**Bos taurus Complement C2 (C2)**

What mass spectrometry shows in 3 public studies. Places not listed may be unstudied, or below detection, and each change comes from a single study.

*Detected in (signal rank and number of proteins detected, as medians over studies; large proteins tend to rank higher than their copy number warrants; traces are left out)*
- vitreous humor [no. 290 of 1200 (1 study)]
- blood plasma [no. 160 of 260 (1 study)]
- submandibular gland [no. 1800 of 3100 (1 study)]

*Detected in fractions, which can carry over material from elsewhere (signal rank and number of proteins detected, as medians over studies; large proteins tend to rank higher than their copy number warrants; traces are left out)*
- vitreous humor, extracellular vesicles [no. 250 of 970 (1 study)]